# SP18 – CLIP domain-containing serine protease in Drosophila melanogaster [Q9VZH5]

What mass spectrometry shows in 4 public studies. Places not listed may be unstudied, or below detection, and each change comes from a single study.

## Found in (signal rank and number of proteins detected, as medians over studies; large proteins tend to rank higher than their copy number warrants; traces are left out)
  prepupa — no. 970 of 6900 (1 study)
  larva — no. 1800 of 5100 (2 studies, 1100 to 2400)
  head — no. 2800 of 5100 (2 studies, 2600 to 3000)